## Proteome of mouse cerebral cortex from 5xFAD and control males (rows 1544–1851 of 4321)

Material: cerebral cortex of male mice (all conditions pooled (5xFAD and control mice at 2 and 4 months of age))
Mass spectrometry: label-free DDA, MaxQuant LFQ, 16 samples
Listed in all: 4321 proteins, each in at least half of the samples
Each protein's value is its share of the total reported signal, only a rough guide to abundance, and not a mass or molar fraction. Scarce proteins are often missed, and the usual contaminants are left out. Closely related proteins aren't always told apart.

| rank | symbol | description | abundance (ppm) |
| --- | --- | --- | --- |
| 1544 | Exoc8 | Exocyst complex component 8 | 72 |
| 1545 | Alg2 | Alpha-1,3/1,6-mannosyltransferase ALG2 | 72 |
| 1546 | Hsbp1 | Heat shock factor-binding protein 1 | 72 |
| 1547 | Pdcd5 | Programmed cell death protein 5 | 72 |
| 1548 | Smap2 | Stromal membrane-associated protein 2 | 72 |
| 1549 | Timm13 | Mitochondrial import inner membrane translocase subunit Tim13 | 72 |
| 1550 | Rabgap1 | Rab GTPase-activating protein 1 | 72 |
| 1551 | Vat1 | Synaptic vesicle membrane protein VAT-1 homolog | 72 |
| 1552 | Scp2 | Sterol carrier protein 2 | 72 |
| 1553 | Actn2 | Alpha-actinin-2 | 72 |
| 1554 | Wdr13 | WD repeat-containing protein 13 | 72 |
| 1555 | Exoc1 | Exocyst complex component 1 | 72 |
| 1556 | Map7d2 | MAP7 domain-containing protein 2 | 72 |
| 1557 | Ppp1cb | Serine/threonine-protein phosphatase PP1-beta catalytic subunit | 72 |
| 1558 | Rgs6 | Regulator of G-protein signaling 6 | 71 |
| 1559 | Rasgrf2 | Ras-specific guanine nucleotide-releasing factor 2 | 71 |
| 1560 | Nlgn3 | Neuroligin-3 | 71 |
| 1561 | Plxnb1 | Plexin-B1 | 71 |
| 1562 | Sh3bgrl2 | SH3 domain-binding glutamic acid-rich-like protein 2 | 71 |
| 1563 | Trap1 | Heat shock protein 75 kDa, mitochondrial | 71 |
| 1564 | Col1a1 | Collagen alpha-1(I) chain | 71 |
| 1565 | Tra2b | Transformer-2 protein homolog beta | 71 |
| 1566 | Nlgn2 | Neuroligin-2 | 71 |
| 1567 | Exog | Nuclease EXOG, mitochondrial | 71 |
| 1568 | Msn | Moesin | 71 |
| 1569 | Nucb1 | Nucleobindin-1 | 71 |
| 1570 | Eif4e | Eukaryotic translation initiation factor 4E | 71 |
| 1571 | Xpnpep1 | Xaa-Pro aminopeptidase 1 | 70 |
| 1572 | Tnpo2 | Transportin-2 | 70 |
| 1573 | Srsf7 | Serine/arginine-rich splicing factor 7 | 70 |
| 1574 | Sccpdh | Saccharopine dehydrogenase-like oxidoreductase | 70 |
| 1575 | Cyb5a | Cytochrome b5 | 70 |
| 1576 | Mpi | Mannose-6-phosphate isomerase | 70 |
| 1577 | Ube2d2 | Ubiquitin-conjugating enzyme E2 D2 | 70 |
| 1578 | Nova2 | RNA-binding protein Nova-2 | 70 |
| 1579 | Lrrc47 | Leucine-rich repeat-containing protein 47 | 70 |
| 1580 | Akr1b10 | aldose reductase | 69 |
| 1581 | Magi2 | Membrane-associated guanylate kinase, WW and PDZ domain-containing protein 2 | 69 |
| 1582 | Myo1d | Unconventional myosin-Id | 69 |
| 1583 | Mccc1 | Methylcrotonoyl-CoA carboxylase subunit alpha, mitochondrial | 69 |
| 1584 | Armc6 | Armadillo repeat-containing protein 6 | 69 |
| 1585 | Nt5c | 5'(3')-deoxyribonucleotidase, cytosolic type | 69 |
| 1586 | Hdgfl3 | Hepatoma-derived growth factor-related protein 3 | 69 |
| 1587 | Cntfr | Ciliary neurotrophic factor receptor subunit alpha | 68 |
| 1588 | Rab21 | Ras-related protein Rab-21 | 68 |
| 1589 | Slc25a25 | Mitochondrial adenyl nucleotide antiporter SLC25A25 | 68 |
| 1590 | Eif3i | Eukaryotic translation initiation factor 3 subunit I | 68 |
| 1591 | Scamp5 | Secretory carrier-associated membrane protein 5 | 68 |
| 1592 | Eif2s1 | Eukaryotic translation initiation factor 2 subunit 1 | 68 |
| 1593 | Fam131b | Protein FAM131B | 68 |
| 1594 | Myh11 | Myosin-11 | 68 |
| 1595 | Lrrc59 | Leucine-rich repeat-containing protein 59 | 68 |
| 1596 | Sf3b1 | Splicing factor 3B subunit 1 | 68 |
| 1597 | Aldh1b1 | Aldehyde dehydrogenase X, mitochondrial | 68 |
| 1598 | Blvra | Biliverdin reductase A | 68 |
| 1599 | Ndufb11 | NADH dehydrogenase [ubiquinone] 1 beta subcomplex subunit 11, mitochondrial | 68 |
| 1600 | Mical3 | [F-actin]-monooxygenase MICAL3 | 67 |
| 1601 | Acsl1 | Long-chain-fatty-acid--CoA ligase 1 | 67 |
| 1602 | Uggt1 | UDP-glucose:glycoprotein glucosyltransferase 1 | 67 |
| 1603 | Tnpo3 | Transportin-3 | 67 |
| 1604 | Stx7 | Syntaxin-7 | 67 |
| 1605 | Arhgap35 | Rho GTPase-activating protein 35 | 67 |
| 1606 | Myh14 | Myosin-14 | 67 |
| 1607 | Sorbs1 | Sorbin and SH3 domain-containing protein 1 | 67 |
| 1608 | Pkp4 | Plakophilin-4 | 67 |
| 1609 | Prxl2b | Prostamide/prostaglandin F synthase | 67 |
| 1610 | Strn3 | Striatin-3 | 67 |
| 1611 | Marcksl1 | MARCKS-related protein | 67 |
| 1612 | Rhot1 | Mitochondrial Rho GTPase 1 | 66 |
| 1613 | Nedd4l | E3 ubiquitin-protein ligase NEDD4-like | 66 |
| 1614 | Slc2a1 | Solute carrier family 2, facilitated glucose transporter member 1 | 66 |
| 1615 | Gsk3a | Glycogen synthase kinase-3 alpha | 66 |
| 1616 | Cyfip1 | Cytoplasmic FMR1-interacting protein 1 | 66 |
| 1617 | Fkbp3 | Peptidyl-prolyl cis-trans isomerase FKBP3 | 66 |
| 1618 | Kras | GTPase KRas | 66 |
| 1619 | Ajm1 | Apical junction component 1 homolog | 66 |
| 1620 | Oga | Protein O-GlcNAcase | 66 |
| 1621 | Timm50 | Mitochondrial import inner membrane translocase subunit TIM50 | 66 |
| 1622 | Hibch | 3-hydroxyisobutyryl-CoA hydrolase, mitochondrial | 66 |
| 1623 | Emc1 | ER membrane protein complex subunit 1 | 66 |
| 1624 | Pgls | 6-phosphogluconolactonase | 66 |
| 1625 | Pex5l | PEX5-related protein | 66 |
| 1626 | Snx5 | Sorting nexin-5 | 66 |
| 1627 | Qars1 | Glutamine--tRNA ligase | 66 |
| 1628 | Snph | Syntaphilin | 66 |
| 1629 | Adgrl1 | Adhesion G protein-coupled receptor L1 | 66 |
| 1630 | Dgkb | Diacylglycerol kinase beta | 66 |
| 1631 | Shroom2 | Protein Shroom2 | 66 |
| 1632 | Srp72 | Signal recognition particle subunit SRP72 | 66 |
| 1633 | Trim9 | E3 ubiquitin-protein ligase TRIM9 | 66 |
| 1634 | Safb | Scaffold attachment factor B1 | 66 |
| 1635 | Fau | Ubiquitin-like FUBI-ribosomal protein eS30 fusion protein | 65 |
| 1636 | Ahnak | AHNAK nucleoprotein | 65 |
| 1637 | Cpne4 | Copine-4 | 65 |
| 1638 | Eif2s2 | Eukaryotic translation initiation factor 2 subunit 2 | 65 |
| 1639 | Coro7 | Coronin-7 | 65 |
| 1640 | Mat2b | Methionine adenosyltransferase 2 subunit beta | 65 |
| 1641 | Lin7c | Protein lin-7 homolog C | 65 |
| 1642 | Rpl36a | Large ribosomal subunit protein eL42 | 65 |
| 1643 | Capns1 | Calpain small subunit 1 | 65 |
| 1644 | Ubap2l | Ubiquitin-associated protein 2-like | 65 |
| 1645 | Rrbp1 | Ribosome-binding protein 1 | 65 |
| 1646 | Hnrnpf | Heterogeneous nuclear ribonucleoprotein F | 65 |
| 1647 | Dtd1 | D-aminoacyl-tRNA deacylase 1 | 64 |
| 1648 | Fkbp8 | Peptidyl-prolyl cis-trans isomerase FKBP8 | 64 |
| 1649 | Snx3 | Sorting nexin-3 | 64 |
| 1650 | Naca | Nascent polypeptide-associated complex subunit alpha, muscle-specific form | 64 |
| 1651 | Chgb | Secretogranin-1 | 64 |
| 1652 | Endod1 | Endonuclease domain-containing 1 protein | 64 |
| 1653 | Agrn | Agrin | 64 |
| 1654 | Ruvbl1 | RuvB-like 1 | 64 |
| 1655 | Kif3a | Kinesin-like protein KIF3A | 64 |
| 1656 | Ehd1 | EH domain-containing protein 1 | 64 |
| 1657 | Snrnp70 | U1 small nuclear ribonucleoprotein 70 kDa | 64 |
| 1658 | Nampt | Nicotinamide phosphoribosyltransferase | 64 |
| 1659 | Rhog | Rho-related GTP-binding protein RhoG | 63 |
| 1660 | Ppp1r1a | Protein phosphatase 1 regulatory subunit 1A | 63 |
| 1661 | Exoc2 | Exocyst complex component 2 | 63 |
| 1662 | Brsk2 | BR serine/threonine kinase 2 | 63 |
| 1663 | Tmed2 | Transmembrane emp24 domain-containing protein 2 | 63 |
| 1664 | Ttr | Transthyretin | 63 |
| 1665 | Sf3a1 | Splicing factor 3A subunit 1 | 63 |
| 1666 | Klc2 | Kinesin light chain | 63 |
| 1667 | Arf6 | ADP-ribosylation factor 6 | 63 |
| 1668 | Cdipt | CDP-diacylglycerol--inositol 3-phosphatidyltransferase | 63 |
| 1669 | Armc1 | Armadillo repeat-containing protein 1 | 63 |
| 1670 | Glrx | Glutaredoxin-1 | 63 |
| 1671 | Dynll1 | Dynein light chain 1, cytoplasmic | 63 |
| 1672 | Xpo7 | Exportin-7 | 63 |
| 1673 | Exoc5 | Exocyst complex component 5 | 63 |
| 1674 | Actr10 | Actin-related protein 10 | 63 |
| 1675 | Uba2 | SUMO-activating enzyme subunit 2 | 63 |
| 1676 | Hook3 | Protein Hook homolog 3 | 63 |
| 1677 | Tspan2 | Tetraspanin-2 | 63 |
| 1678 | Taok1 | Serine/threonine-protein kinase TAO1 | 63 |
| 1679 | Tppp3 | Tubulin polymerization-promoting protein family member 3 | 63 |
| 1680 | Kctd12 | BTB/POZ domain-containing protein KCTD12 | 63 |
| 1681 | Rps27l | Small ribosomal subunit protein eS27-like | 63 |
| 1682 | Akap7 | A-kinase anchor protein 7 isoform gamma | 62 |
| 1683 | Slc38a3 | Sodium-coupled neutral amino acid transporter 3 | 62 |
| 1684 | Cpne5 | Copine-5 | 62 |
| 1685 | Cntn2 | Contactin-2 | 62 |
| 1686 | Sub1 | Activated RNA polymerase II transcriptional coactivator p15 | 62 |
| 1687 | Csnk2a2 | Casein kinase II subunit alpha' | 62 |
| 1688 | Sh3bgrl | Adapter Sh3bgrl | 62 |
| 1689 | Cmas | N-acylneuraminate cytidylyltransferase | 62 |
| 1690 | Slc17a6 | Vesicular glutamate transporter 2 | 61 |
| 1691 | Gak | Cyclin-G-associated kinase | 61 |
| 1692 | Fsd1 | Fibronectin type III and SPRY domain-containing protein 1 | 61 |
| 1693 | Pgam5 | Serine/threonine-protein phosphatase PGAM5, mitochondrial | 61 |
| 1694 | Syt2 | Synaptotagmin-2 | 61 |
| 1695 | Ptprn2 | Receptor-type tyrosine-protein phosphatase N2 | 61 |
| 1696 | Frrs1l | DOMON domain-containing protein FRRS1L | 61 |
| 1697 | Dgkz | Diacylglycerol kinase zeta | 61 |
| 1698 | Cbx3 | Chromobox protein homolog 3 | 61 |
| 1699 | Hdhd3 | Haloacid dehalogenase-like hydrolase domain-containing protein 3 | 61 |
| 1700 | Gnb4 | Guanine nucleotide-binding protein subunit beta-4 | 61 |
| 1701 | Rras2 | Ras-related protein R-Ras2 | 61 |
| 1702 | Map1s | Microtubule-associated protein 1S | 61 |
| 1703 | Padi2 | Protein-arginine deiminase type-2 | 61 |
| 1704 | Pnp | Purine nucleoside phosphorylase | 61 |
| 1705 | Grpel1 | GrpE protein homolog 1, mitochondrial | 61 |
| 1706 | Nit2 | Omega-amidase NIT2 | 61 |
| 1707 | Ubfd1 | Ubiquitin domain-containing protein UBFD1 | 60 |
| 1708 | Bcl2l13 | Bcl-2-like protein 13 | 60 |
| 1709 | Mtco1 | Cytochrome c oxidase subunit 1 | 60 |
| 1710 | Sult4a1 | Sulfotransferase 4A1 | 60 |
| 1711 | Nif3l1 | NIF3-like protein 1 | 60 |
| 1712 | Scg2 | Secretogranin-2 | 60 |
| 1713 | Rpl27a | Large ribosomal subunit protein uL15 | 60 |
| 1714 | Atp6ap1 | V-type proton ATPase subunit S1 | 60 |
| 1715 | Cops7a | COP9 signalosome complex subunit 7a | 60 |
| 1716 | Rap2a | Ras-related protein Rap-2a | 60 |
| 1717 | Ermn | Ermin | 60 |
| 1718 | Brinp1 | BMP/retinoic acid-inducible neural-specific protein 1 | 60 |
| 1719 | Tprg1l | Tumor protein p63-regulated gene 1-like protein | 60 |
| 1720 | Gltp | Glycolipid transfer protein | 60 |
| 1721 | Arfgef3 | Brefeldin A-inhibited guanine nucleotide-exchange protein 3 | 60 |
| 1722 | Csnk1d | Casein kinase I isoform delta | 60 |
| 1723 | Arpp19 | cAMP-regulated phosphoprotein 19 | 60 |
| 1724 | Psmd14 | 26S proteasome non-ATPase regulatory subunit 14 | 59 |
| 1725 | Slc25a46 | Mitochondrial outer membrane protein SLC25A46 | 59 |
| 1726 | Gabrg2 | Gamma-aminobutyric acid receptor subunit gamma-2 | 59 |
| 1727 | Elfn2 | Protein phosphatase 1 regulatory subunit 29 | 59 |
| 1728 | Sgtb | Small glutamine-rich tetratricopeptide repeat-containing protein beta | 59 |
| 1729 | Rpl29 | Large ribosomal subunit protein eL29 | 59 |
| 1730 | Pdk2 | [Pyruvate dehydrogenase (acetyl-transferring)] kinase isozyme 2, mitochondrial | 59 |
| 1731 | Isyna1 | Inositol-3-phosphate synthase 1 | 59 |
| 1732 | Cnr1 | Cannabinoid receptor 1 | 59 |
| 1733 | Erc1 | ELKS/Rab6-interacting/CAST family member 1 | 59 |
| 1734 | Ranbp3 | Ran-binding protein 3 | 59 |
| 1735 | Cacna1e | Voltage-dependent R-type calcium channel subunit alpha-1E | 58 |
| 1736 | Rell2 | RELT-like protein 2 | 58 |
| 1737 | Rnf214 | RING finger protein 214 | 58 |
| 1738 | Vps53 | Vacuolar protein sorting-associated protein 53 homolog | 58 |
| 1739 | Map1lc3b | Microtubule-associated protein 1 light chain 3 beta | 58 |
| 1740 | Col4a1 | Collagen alpha-1(IV) chain | 58 |
| 1741 | Mpc2 | Mitochondrial pyruvate carrier 2 | 58 |
| 1742 | Hebp1 | Heme-binding protein 1 | 58 |
| 1743 | Capn5 | Calpain-5 | 58 |
| 1744 | Nutf2 | Nuclear transport factor 2 | 58 |
| 1745 | Adsl | Adenylosuccinate lyase | 58 |
| 1746 | Slc27a4 | Long-chain fatty acid transport protein 4 | 58 |
| 1747 | Ubqln1 | Ubiquilin-1 | 58 |
| 1748 | Qki | KH domain-containing RNA-binding protein QKI | 58 |
| 1749 | Bclaf1 | Bcl-2-associated transcription factor 1 | 58 |
| 1750 | Tpd52l2 | Tumor protein D52-like 2 | 58 |
| 1751 | Eif3f | Eukaryotic translation initiation factor 3 subunit F | 57 |
| 1752 | Psme1 | Proteasome activator complex subunit 1 | 57 |
| 1753 | Ptma | Prothymosin alpha | 57 |
| 1754 | Eif3j1/Eif3j2 | Eukaryotic translation initiation factor 3 subunit J-A | 57 |
| 1755 | Ddost | Dolichyl-diphosphooligosaccharide--protein glycosyltransferase 48 kDa subunit | 57 |
| 1756 | Ube3a | Ubiquitin-protein ligase E3A | 57 |
| 1757 | Sae1 | SUMO-activating enzyme subunit 1 | 57 |
| 1758 | Etf1 | Eukaryotic peptide chain release factor subunit 1 | 57 |
| 1759 | Cd34 | Hematopoietic progenitor cell antigen CD34 | 57 |
| 1760 | Erh | Enhancer of rudimentary homolog | 57 |
| 1761 | Psmd5 | 26S proteasome non-ATPase regulatory subunit 5 | 57 |
| 1762 | Prkar1b | cAMP-dependent protein kinase type I-beta regulatory subunit | 57 |
| 1763 | Exoc3 | Exocyst complex component 3 | 57 |
| 1764 | Rps21 | Small ribosomal subunit protein eS21 | 57 |
| 1765 | Scamp3 | Secretory carrier-associated membrane protein 3 | 57 |
| 1766 | Rab11fip5 | Rab11 family-interacting protein 5 | 57 |
| 1767 | Fgf12 | Fibroblast growth factor 12 | 57 |
| 1768 | Dock4 | Dedicator of cytokinesis protein 4 | 56 |
| 1769 | Tmem30a | Cell cycle control protein 50A | 56 |
| 1770 | Ca4 | Carbonic anhydrase 4 | 56 |
| 1771 | Dock3 | Dedicator of cytokinesis protein 3 | 56 |
| 1772 | Cplx3 | Complexin-3 | 56 |
| 1773 | Prxl2a | Peroxiredoxin-like 2A | 56 |
| 1774 | Numa1 | Nuclear mitotic apparatus protein 1 | 56 |
| 1775 | Mapre1 | Microtubule-associated protein RP/EB family member 1 | 56 |
| 1776 | Rab5b | Ras-related protein Rab-5B | 56 |
| 1777 | Abcb7 | Iron-sulfur clusters transporter ABCB7, mitochondrial | 56 |
| 1778 | Tenm4 | Teneurin-4 | 56 |
| 1779 | Rangap1 | Ran GTPase-activating protein 1 | 56 |
| 1780 | Camsap2 | Calmodulin-regulated spectrin-associated protein 2 | 56 |
| 1781 | Pepd | Xaa-Pro dipeptidase | 56 |
| 1782 | Acot1 | Acyl-coenzyme A thioesterase 1 | 56 |
| 1783 | Rbm39 | RNA-binding protein 39 | 56 |
| 1784 | Pcnp | PEST proteolytic signal-containing nuclear protein | 56 |
| 1785 | Scrn3 | Secernin-3 | 56 |
| 1786 | Kcna1 | Potassium voltage-gated channel subfamily A member 1 | 55 |
| 1787 | Kiaa1549 | UPF0606 protein KIAA1549 | 55 |
| 1788 | Pfdn6 | Prefoldin subunit 6 | 55 |
| 1789 | Dip2c | Dip2c protein | 55 |
| 1790 | Stk39 | STE20/SPS1-related proline-alanine-rich protein kinase | 55 |
| 1791 | Pick1 | Galectin | 55 |
| 1792 | Atxn2l | Ataxin-2-like protein | 55 |
| 1793 | Sik3 | Serine/threonine-protein kinase SIK3 | 55 |
| 1794 | Oplah | 5-oxoprolinase | 55 |
| 1795 | Psd | PH and SEC7 domain-containing protein 1 | 55 |
| 1796 | Srgap2 | SLIT-ROBO Rho GTPase-activating protein 2 | 55 |
| 1797 | Ptgds | Prostaglandin-H2 D-isomerase | 55 |
| 1798 | Stxbp6 | Syntaxin-binding protein 6 | 55 |
| 1799 | Golga3 | Golgin subfamily A member 3 | 54 |
| 1800 | Sema7a | Semaphorin-7A | 54 |
| 1801 | Ank1 | Ankyrin-1 | 54 |
| 1802 | Plcg1 | 1-phosphatidylinositol 4,5-bisphosphate phosphodiesterase gamma-1 | 54 |
| 1803 | Ppm1f | Protein phosphatase 1F | 54 |
| 1804 | Snrpd3 | Small nuclear ribonucleoprotein Sm D3 | 54 |
| 1805 | Slc16a1 | Monocarboxylate transporter 1 | 54 |
| 1806 | Aspa | Aspartoacylase | 54 |
| 1807 | Acad8 | Isobutyryl-CoA dehydrogenase, mitochondrial | 54 |
| 1808 | Slc44a1 | Choline transporter-like protein 1 | 54 |
| 1809 | Serpinb1a | Leukocyte elastase inhibitor A | 54 |
| 1810 | Nos1 | Nitric oxide synthase 1 | 54 |
| 1811 | Eif3e | Eukaryotic translation initiation factor 3 subunit E | 54 |
| 1812 | Hmga1 | High mobility group protein HMG-I/HMG-Y | 54 |
| 1813 | Hapln4 | Hyaluronan and proteoglycan link protein 4 | 54 |
| 1814 | Prps1l1 | ribose-phosphate diphosphokinase | 53 |
| 1815 | Nedd8 | Ubiquitin-like protein NEDD8 | 53 |
| 1816 | Hcn1 | Potassium/sodium hyperpolarization-activated cyclic nucleotide-gated channel 1 | 53 |
| 1817 | Atp6v1g1 | V-type proton ATPase subunit G 1 | 53 |
| 1818 | Kif3b | Kinesin-like protein KIF3B | 53 |
| 1819 | Jpt1 | Jupiter microtubule associated homolog 1 | 53 |
| 1820 | Arl3 | ADP-ribosylation factor-like protein 3 | 53 |
| 1821 | Arl6ip5 | PRA1 family protein 3 | 53 |
| 1822 | Acadsb | Short/branched chain specific acyl-CoA dehydrogenase, mitochondrial | 53 |
| 1823 | Ptk2 | Focal adhesion kinase 1 | 53 |
| 1824 | Ampd2 | AMP deaminase 2 | 53 |
| 1825 | Gng7 | Guanine nucleotide-binding protein G(I)/G(S)/G(O) subunit gamma-7 | 53 |
| 1826 | Abhd6 | Monoacylglycerol lipase ABHD6 | 53 |
| 1827 | Sh3glb1 | Endophilin-B1 | 53 |
| 1828 | Slc25a1 | Tricarboxylate transport protein, mitochondrial | 52 |
| 1829 | Enah | Protein enabled homolog | 52 |
| 1830 | Api5 | Apoptosis inhibitor 5 | 52 |
| 1831 | Clstn1 | Calsyntenin-1 | 52 |
| 1832 | Mmut | Methylmalonyl-CoA mutase, mitochondrial | 52 |
| 1833 | Ciapin1 | Anamorsin | 52 |
| 1834 | Myadm | Myeloid-associated differentiation marker | 52 |
| 1835 | Serpinb6 | Serpin B6 | 52 |
| 1836 | Pck2 | Phosphoenolpyruvate carboxykinase [GTP], mitochondrial | 52 |
| 1837 | Pdk3 | [Pyruvate dehydrogenase (acetyl-transferring)] kinase isozyme 3, mitochondrial | 52 |
| 1838 | Fam98b | Protein FAM98B | 52 |
| 1839 | Ociad1 | OCIA domain-containing protein 1 | 52 |
| 1840 | Pakap | PALM2-AKAP2 fusion protein | 52 |
| 1841 | Elmo2 | Engulfment and cell motility protein 2 | 52 |
| 1842 | Sec24c | SEC24 homolog C, COPII coat complex component | 52 |
| 1843 | Araf | Serine/threonine-protein kinase A-Raf | 52 |
| 1844 | Ggt7 | Glutathione hydrolase 7 | 52 |
| 1845 | Apex1 | DNA repair nuclease/redox regulator APEX1 | 52 |
| 1846 | Blvrb | Flavin reductase (NADPH) | 51 |
| 1847 | Zfr | Zinc finger RNA-binding protein | 51 |
| 1848 | M6pr | Cation-dependent mannose-6-phosphate receptor | 51 |
| 1849 | Rab3b | Ras-related protein Rab-3B | 51 |
| 1850 | Pde4b | Phosphodiesterase | 51 |
| 1851 | Dctn4 | Dynactin subunit 4 | 51 |